Title: Caenorhabditis elegans C26B9.5 – Serine protease K12H4.7

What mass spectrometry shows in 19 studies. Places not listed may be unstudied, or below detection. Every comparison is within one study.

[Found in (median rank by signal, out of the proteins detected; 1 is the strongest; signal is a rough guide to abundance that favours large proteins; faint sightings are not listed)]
* intestine; no. 530 of 2100 (1 study)
* young adult; no. 1300 of 5200 (2 studies, 900 to 1600)
* larva; no. 1400 of 3300 (1 study)
* adult worm; no. 1200 of 2100 (1 study)
* whole animal; no. 2000 of 5000 (3 studies, 960 to 2200)
* whole organism; no. 1900 of 4100 (6 studies, 1800 to 2200)
* whole body; no. 2200 of 5100 (4 studies, 1200 to 2900)
* dauer larva; no. 2000 of 3100 (1 study)

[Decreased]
* single whole adult Caenorhabditis elegans worms; adult day 10 vs adult day 1: 1.8× (n=10)
* single whole adult Caenorhabditis elegans worms; adult day 5 vs adult day 1: 2.1× (n=11)
* insoluble fraction of lysate from non-synchronized hsp-17 deletion Caenorhabditis elegans heated at 37 °C; added Sip1 vs no added chaperone: 2.5× (n=4)
* whole adult Caenorhabditis elegans worms fed E. coli HT115; tif-1A RNAi vs control RNAi at adult day 12: 1.8× (n=5)
* whole adult Caenorhabditis elegans worms fed E. coli HT115; ncl-1 RNAi vs control RNAi at adult day 12: 1.5× (n=5)

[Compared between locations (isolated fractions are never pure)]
* Caenorhabditis elegans; gonad vs intestine, single-worm tissue: quantified only in intestine, 1 worm (n=6)
* Caenorhabditis elegans; gonad vs intestine, tissue pooled from five worms: quantified only in intestine, 5 worms (n=4)
* Caenorhabditis elegans; gonad vs intestine: quantified only in intestine (n=3)